**Semi-polar metabolites in liver of sham-operated mice (positive-ion LC-MS)**

Mice underwent a sham abdominal operation, the control procedure for the cecal ligation and puncture model of polymicrobial sepsis, with every step except ligating and puncturing the cecum. They received saline, a single dose of the antibiotic imipenem/cilastatin, and oral gavage of drinking water. After 24 hours the animals were perfused with cold PBS, and liver extracts were profiled by reversed-phase LC-MS in positive-ion mode.

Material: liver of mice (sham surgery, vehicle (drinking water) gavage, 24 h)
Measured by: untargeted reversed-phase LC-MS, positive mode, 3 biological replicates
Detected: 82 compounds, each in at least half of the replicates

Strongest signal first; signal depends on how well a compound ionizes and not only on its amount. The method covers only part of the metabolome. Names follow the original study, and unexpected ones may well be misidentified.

Betaine; Carnitine; Choline; Histidine; Nicotinamide; Phosphocholine; Proline; Hypoxanthine; Inosine; Spermine; Glutamine; Leucine; Arginine; Creatine; Ergothioneine; Glucosamine or Galactosamine; N3,N4-Dimethylarginine; Valylphenylalanine; Tiglic acid; Valine; Indole-3-acrylic acid; Thiamine.
Alanine; CAR 2:0; CAR 3:0; Pyroglutamic acid; Methionine; Isoleucine; Leu-Pro; Tyrosine; GABA; Prolylleucine; Tyrosylalanine; Lysine; Adenosine; N-Acetylmannosamine; Trigonelline; Tryptophan; Isovalerylcarnitine or 2-Methylbutyroylcarnitine; Ornithine; 4-Guanidinobutyric acid; CAR 4:0; Glutathione; Homoarginine.
2-Amino-3-methoxybenzoic acid; 1-Methylhistidine; Carnosine; Aspartylphenylalanine; Riboflavin; Glycine; Cytidine; N-Acetylhistidine; 1-Methyladenosine; Asparagine; N-Acetylglutamine; Glycylproline; Ethylmalonic acid or Glutamic acid; Methionine sulfoxide; N-Acetylmethionine; 4-Amino-3-hydroxybenzoic acid; Trimethylamine N-oxide; N1-Methyl-2-pyridone-5-carboxamide; Leu-Leu-Lys; Val-Leu-Lys; Urocanic acid; N2-Acetyllysine.
S-Adenosylhomocysteine; Guanosine; Deoxycytidine; O-Acetylserine; gamma-Glutamylcysteine; N-Acetylornithine; 3-Aminoisobutanoic acid; N-Acetylarginine; N8-Acetylspermidine; Nicotinamide riboside; N-Acetylglutamic acid; Guanidoacetic acid; Nicotinic acid; Deoxyinosine; CMP; Imidazoleacetic acid.

Betaine, carnitine and choline lead the list, with phosphocholine also high, consistent with the liver's central role in choline oxidation and one-carbon metabolism. Some annotations rest on accurate mass alone, so isomers such as glucosamine and galactosamine cannot be told apart.